# Proteome of the tentacles of the sea anemone Actinia fragacea (rows 1–382 of 1147)

Tentacles capture prey and carry dense populations of nematocytes, the stinging cells of cnidarians. They were dissected from Actinia fragacea collected on the Portuguese coast. Proteins were identified against gene models of the related Actinia tenebrosa and other cnidarians, so their names rest on homology.

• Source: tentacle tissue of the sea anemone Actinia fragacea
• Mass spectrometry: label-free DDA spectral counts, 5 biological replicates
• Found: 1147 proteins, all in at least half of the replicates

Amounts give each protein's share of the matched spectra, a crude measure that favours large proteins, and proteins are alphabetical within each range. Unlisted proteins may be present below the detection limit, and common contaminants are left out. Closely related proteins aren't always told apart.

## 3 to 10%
symbol	protein
LOC116302485	Major antigen-like

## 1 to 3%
gene	protein name
LOC116287602	GFP-like non-fluorescent chromoprotein FP595
LOC116290938	Uncharacterized protein LOC116290938
LOC116298974	Microtubule-associated protein futsch-like
LOC116299520	Myosin heavy chain, striated muscle-like isoform X1
LOC116301916	Actin, cytoplasmic-like
LOC116301995	GRIP and coiled-coil domain-containing protein 2-like
LOC116303629	Tropomyosin-like
LOC116305872	Filamin-A-like
LOC116308157	Spectrin alpha chain, non-erythrocytic 1-like
LOC116309061	Calmodulin-like protein 12

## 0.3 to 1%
gene name	protein
A0A515MEN7	DELTA-actitoxin-Afr1c
B9W5G6	DELTA-actitoxin-Afr1a
LOC116286477	ZP domain-containing protein-like
LOC116286544	Fibronectin type III domain-containing protein-like
LOC116287130	Uncharacterized protein LOC116287130 isoform X1
LOC116287676	scavenger receptor cysteine-rich domain superfamily protein-like
LOC116288075	Titin-like isoform X3
LOC116288771	Fructose-bisphosphate aldolase
LOC116288785	Reticulocalbin-2-like
LOC116288924	Band 4.1-like protein 1
LOC116290061	Spectrin beta chain
LOC116292858	Failed axon connections homolog
LOC116293413	Mucin-5AC-like
LOC116294619	Betaine--homocysteine S-methyltransferase 1-like
LOC116294961	Reticulocalbin-3
LOC116295368	Protein disulfide-isomerase
LOC116295432	EGF and laminin G domain-containing protein-like
LOC116295717	Tropomyosin-2-like
LOC116296285	Lethal(2) giant larvae protein homolog 1-like isoform X1
LOC116296968	Nucleoside diphosphate kinase
LOC116297526	Enolase
LOC116300146	Glyceraldehyde-3-phosphate dehydrogenase
LOC116300251	Gelsolin-like protein 1
LOC116300252	Gelsolin-like protein 1 isoform X1
LOC116301747	ZP domain-containing protein-like isoform X1
LOC116302387	Trichohyalin-like isoform X1
LOC116302420	Aminopeptidase W07G4.4
LOC116302482	Major antigen-like
LOC116302483	Major antigen-like
LOC116304195	Talin-2-like
LOC116305383	Protocadherin-like protein
LOC116305499	Neurogenic locus notch homolog protein 1-like isoform X1
LOC116305655	Calmodulin-like protein 12
LOC116305706	Protocadherin-like protein
LOC116305731	Neurocalcin homolog isoform X1
LOC116306312	Uncharacterized protein LOC116306312
LOC116306424	Calbindin-32-like isoform X1
LOC116306524	Myosin-2 essential light chain-like
LOC116307316	Cytosolic non-specific dipeptidase-like isoform X1
LOC116307765	dihydropyrimidinase
LOC116307794	Myosin-10-like
LOC116307796	Aminopeptidase
LOC116308019	Nesprin-1-like
LOC116308055	PDZ and LIM domain protein 5-like isoform X1
LOC116309065	Calmodulin-like isoform X1
LOC116309075	RNA-binding protein 25-like isoform X1

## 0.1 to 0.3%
gene	name
LOC116286781	Myotrophin-like
LOC116286817	Propionyl-CoA carboxylase beta chain, mitochondrial
LOC116287174	Death-associated protein 1-like
LOC116287308	Tropomyosin-2-like
LOC116287806	Dihydrolipoyl dehydrogenase
LOC116287870	Malate dehydrogenase
LOC116287940	Beta-hexosaminidase
LOC116288169	Acidic leucine-rich nuclear phosphoprotein 32 family member B-like
LOC116288230	S-(hydroxymethyl)glutathione dehydrogenase
LOC116288312	Hsc70-interacting protein-like isoform X1
LOC116288480	Uncharacterized protein LOC116288480 isoform X1
LOC116288528	Aspartate aminotransferase, mitochondrial
LOC116288647	Heat shock cognate 71 kDa protein
LOC116288695	Tubulin alpha chain
LOC116288814	Phosphotriesterase-related protein-like
LOC116288938	2-iminobutanoate/2-iminopropanoate deaminase-like isoform X2
LOC116288977	Myosin regulatory light polypeptide 9-like
LOC116289070	Uncharacterized protein LOC116289070
LOC116289168	Retinal dehydrogenase 1-like
LOC116289407	Histone H4
LOC116289442	Uncharacterized protein LOC116289442
LOC116290008	Uncharacterized protein LOC116290008
LOC116290080	Far upstream element-binding protein 3-like isoform X1
LOC116290139	Uncharacterized protein LOC116290139
LOC116290152	Ankyrin-3-like
LOC116290234	Transgelin
LOC116290256	Sorbitol dehydrogenase
LOC116290534	Rootletin-like isoform X1
LOC116290559	Peptidyl-glycine alpha-amidating monooxygenase B-like isoform X1
LOC116290646	Myosin-2 essential light chain-like
LOC116290923	thioredoxin-dependent peroxiredoxin
LOC116290932	Uncharacterized protein LOC116290932
LOC116290940	Uncharacterized protein LOC116290940 isoform X2
LOC116291404	Eukaryotic translation initiation factor 5A
LOC116291719	Aspartate aminotransferase
LOC116291956	Clathrin light chain
LOC116292528	Superoxide dismutase
LOC116293104	Xaa-Pro dipeptidase
LOC116293213	Myosin regulatory light chain 12B-like
LOC116293536	Uncharacterized protein LOC116293536
LOC116293538	Uncharacterized protein LOC116293538 isoform X1
LOC116293545	Multifunctional fusion protein
LOC116293576	Cytochrome c oxidase subunit 5B, mitochondrial-like
LOC116293607	Glutamic acid-rich protein-like
LOC116293823	Vinculin
LOC116293864	Src substrate cortactin-like
LOC116294017	Actin, non-muscle 6.2-like
LOC116294251	peptidylprolyl isomerase
LOC116294985	Uncharacterized protein LOC116294985
LOC116294986	Uncharacterized protein LOC116294986
LOC116295159	Uncharacterized protein LOC116295159
LOC116295164	Uncharacterized protein LOC116295164
LOC116295300	Myosin-9-like
LOC116295375	Rho GDP-dissociation inhibitor 3
LOC116295452	Aspartyl aminopeptidase
LOC116295459	Fumarylacetoacetase
LOC116295461	Serine hydroxymethyltransferase
LOC116295656	UPF0577 protein KIAA1324-like
LOC116295665	Proteasome subunit beta
LOC116295890	Reticulocalbin-3
LOC116295917	Bleomycin hydrolase
LOC116295971	Profilin
LOC116296008	Reticulocalbin-3
LOC116296524	EF-hand domain-containing protein D2-like
LOC116296641	Collagen alpha-1(IX) chain-like
LOC116296656	Uncharacterized protein LOC116296656
LOC116296709	Adseverin-like
LOC116296815	Alpha-adducin-like
LOC116296946	Stress-induced-phosphoprotein 1
LOC116297236	Fascin
LOC116297301	Protein LONG AFTER FAR-RED 3-like
LOC116297462	Sorting nexin-2
LOC116297489	Myosin-2 essential light chain-like
LOC116297504	Betaine--homocysteine S-methyltransferase 1-like isoform X1
LOC116297553	Nucleoside diphosphate kinase
LOC116297729	Protein CutA homolog
LOC116297751	Microtubule-associated protein 1B-like
LOC116297894	Drebrin-like protein B
LOC116297910	Uncharacterized protein LOC116297910
LOC116298213	Endoplasmic reticulum chaperone BIP
LOC116298675	Actin-interacting protein 1
LOC116298759	Tubulin polymerization-promoting protein family member 2-like
LOC116299049	Glycine-rich RNA-binding protein-like isoform X1
LOC116299112	Adenosylhomocysteinase
LOC116299150	Calcyphosin-like protein
LOC116299474	CD109 antigen
LOC116299620	Deleted in malignant brain tumors 1 protein-like
LOC116299632	Calcium-binding protein LPS1-alpha-like
LOC116299669	Cuticle collagen 1-like
LOC116299766	Four and a half LIM domains protein 2-like
LOC116300021	Pyruvate kinase
LOC116300074	LIM and SH3 domain protein Lasp-like
LOC116300238	Transaldolase
LOC116300248	Gelsolin-like protein 1
LOC116300255	Nucleobindin-2-like
LOC116300507	Alanine--glyoxylate aminotransferase
LOC116300557	Proteasome subunit alpha type
LOC116300772	Catalase
LOC116300885	Na(+)/H(+) exchange regulatory cofactor NHE-RF1-like
LOC116301037	Uncharacterized protein LOC116301037
LOC116301044	Ribosome-binding protein 1-like
LOC116301145	Dynactin subunit 2-B-like
LOC116301251	Glutamate dehydrogenase
LOC116301252	40S ribosomal protein S3
LOC116301312	Histidine triad nucleotide-binding protein 1-like
LOC116301324	Deleted in malignant brain tumors 1 protein-like
LOC116301526	Methanethiol oxidase
LOC116301725	Heat shock protein HSP 90-alpha-like
LOC116301744	ZP domain-containing protein-like
LOC116301762	Uncharacterized protein LOC116301762
LOC116301984	HIV Tat-specific factor 1-like
LOC116302103	Ubiquitin-ribosomal protein eS31 fusion protein
LOC116302201	Fumarylacetoacetate hydrolase domain-containing protein 2-like
LOC116302270	Fasciclin-2-like isoform X1
LOC116302337	thioredoxin-dependent peroxiredoxin
LOC116302469	Myosin regulatory light polypeptide 9-like
LOC116302598	Myophilin-like isoform X1
LOC116302668	Uncharacterized protein LOC116302668
LOC116302738	Ras-related protein Rab-1A
LOC116302752	vesicle-fusing ATPase
LOC116303049	Actin-like
LOC116303070	phosphoenolpyruvate carboxykinase (GTP)
LOC116303168	Radixin-like
LOC116303176	SH3 domain-binding glutamic acid-rich-like protein
LOC116303497	Tubulin beta chain
LOC116303713	Melanotransferrin-like
LOC116303826	Heat shock protein beta-6-like
LOC116303828	Heat shock protein homolog
LOC116304391	Titin-like
LOC116304787	14-3-3-like protein
LOC116304834	Peroxiredoxin-6-like
LOC116304863	Endoplasmin-like
LOC116305057	Sorbin and SH3 domain-containing protein 1 homolog isoform X1
LOC116305101	ATP synthase subunit beta
LOC116305200	Trefoil factor 2-like
LOC116305270	Chloride intracellular channel exc-4-like
LOC116305326	Superoxide dismutase
LOC116305384	protein disulfide-isomerase
LOC116305663	Calmodulin-like
LOC116305876	Cellular nucleic acid-binding protein-like
LOC116305986	Actin, cytoplasmic-like
LOC116306131	Methylmalonyl-CoA epimerase, mitochondrial
LOC116306141	Natterin-4-like
LOC116306163	Probable aminopeptidase NPEPL1
LOC116306377	Cysteine and glycine-rich protein 1-like
LOC116306378	Branched-chain-amino-acid aminotransferase
LOC116306804	Tropomyosin-1-like
LOC116306924	Uncharacterized protein LOC116306924 isoform X1
LOC116307088	Uncharacterized protein LOC116307088
LOC116307187	Tight junction protein ZO-1-like isoform X1
LOC116307343	Calreticulin
LOC116307973	phosphoglucomutase (alpha-D-glucose-1,6-bisphosphate-dependent)
LOC116308233	Prefoldin subunit 6-like
LOC116308481	Annexin
LOC116308725	Hemicentin-1-like
LOC116308764	Lysosomal alpha-glucosidase-like
LOC116308773	Copper transport protein ATOX1
P61915	DELTA-actitoxin-Ate1a

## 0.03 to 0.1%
gene name	protein name
A0A6P8HC43	Actinia tenebrosa protease inhibitors
LOC116286447	Cytochrome c oxidase subunit 5A, mitochondrial
LOC116286470	Lysosomal aspartic protease-like
LOC116286507	Large ribosomal subunit protein eL30
LOC116286621	Uncharacterized protein LOC116286621
LOC116286972	Sorting nexin-3
LOC116287700	Acetyl-coenzyme A synthetase
LOC116287824	Neurotrypsin-like
LOC116287876	Serine/threonine-protein phosphatase
LOC116287952	Glucosidase 2 subunit beta
LOC116287957	Epididymal sperm-binding protein 1-like
LOC116288024	GPI-anchored protein pfl2
LOC116288077	Death-associated protein kinase 3-like
LOC116288113	Proliferation-associated protein 2G4-like
LOC116288228	Inorganic pyrophosphatase
LOC116288374	Malate dehydrogenase
LOC116288450	Glyoxalase 3-like
LOC116288807	4-hydroxyphenylpyruvate dioxygenase
LOC116288816	Titin-like isoform X2
LOC116288841	RNA-binding protein FUS-like isoform X1
LOC116288931	Flotillin-2a-like
LOC116289045	Alpha-mannosidase
LOC116289167	Aldehyde dehydrogenase, mitochondrial-like
LOC116289169	Proteasome subunit beta
LOC116289196	U6 snRNA-associated Sm-like protein LSm2
LOC116289399	ADP-ribosylation factor GTPase-activating protein 3-like
LOC116289420	Supervillin-like isoform X1
LOC116289438	Uncharacterized protein LOC116289438
LOC116289539	60S ribosomal protein L3-like
LOC116289924	Carboxypeptidase Q
LOC116290092	Tumor protein D54-like isoform X1
LOC116290231	Uncharacterized protein LOC116290231
LOC116290232	Uncharacterized protein LOC116290232
LOC116290245	Myophilin-like
LOC116290248	Uncharacterized protein LOC116290248
LOC116290673	Actin-depolymerizing factor 3-like
LOC116290948	cystathionine gamma-lyase
LOC116291117	Uncharacterized protein LOC116291117
LOC116291292	Alpha-adducin-like
LOC116291825	Prefoldin subunit 2-like
LOC116291870	glycogenin glucosyltransferase
LOC116291873	Myosin-2 essential light chain-like
LOC116291913	Uncharacterized protein LOC116291913
LOC116291920	U6 snRNA-associated Sm-like protein LSm4
LOC116291980	ADAM10 endopeptidase
LOC116291989	coproporphyrinogen oxidase
LOC116291996	Uncharacterized protein LOC116291996
LOC116292009	ES1 protein homolog, mitochondrial-like
LOC116292010	Claspin-like
LOC116292285	Marginal zone B- and B1-cell-specific protein-like
LOC116292297	Adenylyl cyclase-associated protein
LOC116292546	Golgi apparatus protein 1-like isoform X1
LOC116292641	AP complex subunit beta
LOC116292711	Reticulon-like protein
LOC116292719	Calpain-B-like isoform X1
LOC116293127	Uncharacterized protein LOC116293127
LOC116293184	Adenosine deaminase
LOC116293185	Protein scribble homolog
LOC116293629	40S ribosomal protein S21
LOC116293910	WASH complex subunit 2-like
LOC116293919	Myb-like protein X
LOC116294151	Elongation factor 1-alpha
LOC116294515	Leucine-rich repeat flightless-interacting protein 2-like
LOC116294760	Myotrophin-like
LOC116294811	Protein phosphatase inhibitor 2-like
LOC116294833	Uroporphyrinogen decarboxylase
LOC116294842	ATP synthase F(1) complex subunit delta, mitochondrial
LOC116294897	Proteasome subunit alpha type
LOC116294984	Serine hydroxymethyltransferase
LOC116295216	Calcineurin subunit B type 1
LOC116295253	Dystrophin-like
LOC116295430	Collagen alpha-1(I) chain-like
LOC116295440	Uncharacterized protein LOC116295440
LOC116295442	Large ribosomal subunit protein uL14
LOC116295482	Adenylyl cyclase-associated protein 1-like isoform X1
LOC116295505	Cytochrome b-c1 complex subunit 6, mitochondrial-like
LOC116295621	Microtubule-associated protein Jupiter
LOC116295643	Integrin beta
LOC116295876	Osteoclast-stimulating factor 1
LOC116296118	CAP-Gly domain-containing linker protein 1-like
LOC116296482	Allograft inflammatory factor 1-like isoform X1
LOC116296508	Pollen-specific leucine-rich repeat extensin-like protein 3
LOC116296725	Integrin beta
LOC116296730	Basic proline-rich protein-like
LOC116296731	60 kDa heat shock protein, mitochondrial-like
LOC116296732	10 kDa heat shock protein, mitochondrial
LOC116296751	Caldesmon-like isoform X1
LOC116296805	U6 snRNA-associated Sm-like protein LSm6
LOC116296927	RNA-binding protein RO60
LOC116297027	Alpha-actinin-1-like
LOC116297261	Hemicentin-1-like
LOC116297632	Acetyltransferase component of pyruvate dehydrogenase complex
LOC116297682	Uncharacterized protein LOC116297682
LOC116297837	60S ribosomal protein L13
LOC116297886	Uncharacterized protein LOC116297886
LOC116297962	Integrin alpha-6-like isoform X1
LOC116297980	Sodium/potassium-transporting ATPase subunit alpha
LOC116298099	Prosaposin-like
LOC116298362	Acyl-CoA-binding protein-like
LOC116298439	Enoyl-CoA hydratase, mitochondrial
LOC116298505	UV excision repair protein RAD23
LOC116298803	Integumentary mucin C.1-like
LOC116299018	Heat shock 70 kDa protein 4-like isoform X1
LOC116299044	RNA-binding motif protein, X chromosome-like
LOC116299093	Carboxylic ester hydrolase
LOC116299159	S-methyl-5'-thioadenosine phosphorylase
LOC116299225	Proteasome subunit beta
LOC116299275	Nascent polypeptide-associated complex subunit alpha-like
LOC116299279	Fructose-1,6-bisphosphatase isozyme 2
LOC116299282	ATP synthase subunit alpha
LOC116299297	Epsin-2-like
LOC116299322	Eukaryotic translation initiation factor 4B-like isoform X1
LOC116299336	Uncharacterized protein LOC116299336
LOC116299362	Aminopeptidase NAALADL1
LOC116299494	Protein lethal(2)essential for life-like
LOC116299558	Small ribosomal subunit protein uS15
LOC116299765	60S acidic ribosomal protein P0
LOC116299823	Counting factor 60-like
LOC116299878	Tropomodulin-1-like
LOC116300054	Calmodulin-like
LOC116300389	Charged multivesicular body protein 4b-like
LOC116300701	Small ribosomal subunit protein uS13
LOC116300756	Skeletal aspartic acid-rich protein 2-like isoform X1
LOC116300912	60S ribosomal protein L4-like
LOC116301417	Ras-related protein Rab-7a
LOC116301538	Tropomyosin-2-like
LOC116301688	Plasminogen activator inhibitor 1 RNA-binding protein-like isoform X1
LOC116301733	Hypoxanthine phosphoribosyltransferase
LOC116301791	ADP-ribosylation factor
LOC116301898	Adenylate kinase
LOC116302120	GFP-like non-fluorescent chromoprotein FP595
LOC116302246	2,3-bisphosphoglycerate-independent phosphoglycerate mutase
LOC116302381	Trichohyalin-like isoform X1
LOC116302398	FAD-linked oxidoreductase DDB_G0289697-like
LOC116302554	Uncharacterized protein LOC116302554
LOC116302681	Dipeptidyl peptidase 2-like
LOC116302933	Small ubiquitin-related modifier
LOC116303034	Hemicentin-1-like
LOC116303099	Aminopeptidase
LOC116303235	Flagellar radial spoke protein 2-like
LOC116303270	Pyruvate dehydrogenase E1 component subunit beta
LOC116303499	Actin-related protein 2/3 complex subunit 5
LOC116303685	F-actin-capping protein subunit beta
LOC116303855	Transcription factor BTF3
LOC116303936	S-adenosylmethionine synthase
LOC116304236	Uncharacterized protein LOC116304236
LOC116304410	Triosephosphate isomerase
LOC116304662	Neutral and basic amino acid transport protein rBAT-like
LOC116304731	Programmed cell death protein 5
LOC116304938	PC3-like endoprotease variant B
LOC116305142	Early endosome antigen 1-like
LOC116305239	Endothelin-converting enzyme homolog isoform X1
LOC116305451	Proteasome subunit alpha type
LOC116306151	SAP domain-containing ribonucleoprotein-like
LOC116306260	Dipeptidyl peptidase 3
LOC116306322	Myosin light chain 3, skeletal muscle isoform-like
LOC116306406	Proteasome subunit beta
LOC116306425	Uncharacterized protein LOC116306425 isoform X1
LOC116306668	Uncharacterized protein LOC116306668
LOC116306789	Xanthine dehydrogenase/oxidase-like isoform X1
LOC116307112	Myotrophin-like
LOC116307163	Tubulin-specific chaperone A
LOC116307355	Tropomyosin-1-like
LOC116307820	Small glutamine-rich tetratricopeptide repeat-containing protein alpha-like
LOC116308302	Lipoxygenase homology domain-containing protein 1-like
LOC116308386	transforming growth factor-beta-induced protein ig-h3-like
LOC116308865	Glutamic acid-rich protein-like

Cytoskeletal and contractile proteins dominate, including myosin heavy chain-like, tropomyosin-like and titin-like proteins, reflecting the muscular tentacle. The actinoporins DELTA-actitoxin-Afr1a and Afr1c are detected, with Afr1a among the more abundant proteins, along with ZP domain and protocadherin-like proteins. The replicates are repeats from only three specimens, not independent animals.